== PE P-14:0_20:4 ==

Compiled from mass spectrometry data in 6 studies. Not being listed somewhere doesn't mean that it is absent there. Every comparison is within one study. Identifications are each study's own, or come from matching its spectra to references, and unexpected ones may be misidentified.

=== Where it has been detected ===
  subcutaneous adipose tissue (Homo sapiens) [1 study]
  visceral adipose tissue (Homo sapiens) [1 study]
  MIA PaCa-2 cells (Homo sapiens) [1 study]
  brown adipose tissue (Mus musculus) [1 study]
  testis (Mus musculus) [1 study]
  ear skin (Mus musculus) [1 study]
  mPDAC1 cells (Mus musculus) [1 study]
  pancreatic cancer cells (Mus musculus) [1 study]
  bone marrow-derived macrophages (Mus musculus) [1 study]

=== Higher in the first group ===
  KrasG12D; Trp53-null mouse pancreatic ductal adenocarcinoma cells (mPDAC1) cultured in RPMI-1640 | lipid-depleted vs lipid-replete serum, in RPMI | 2.5-fold (n=3)
  subcutaneous white adipose tissue pools from humans | obese vs lean, subcutaneous depot | 5.2-fold (n=3)

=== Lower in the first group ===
  brown adipose tissue of 8-10 week old male C57BL/6J mice | Fads2 knockout vs wild type | 2.5-fold (n=3)
  KrasG12D; Trp53-null mouse pancreatic ductal adenocarcinoma cells (mPDAC1) cultured in TIFM supplemented with 1.149 mM arginine vs KrasG12D; Trp53-null mouse pancreatic ductal adenocarcinoma cells (mPDAC1) cultured in TIFM | arginine supplementation (1.149 mM) vs none, in TIFM with lipid-replete serum | 2.2-fold (n=3)
  testis of 8-10 week old male C57BL/6J mice | Fads2 knockout vs wild type | 4-fold (n=3)

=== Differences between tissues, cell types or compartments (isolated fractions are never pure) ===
  Homo sapiens | visceral vs subcutaneous adipose tissue, lean | 5.9-fold higher (n=3)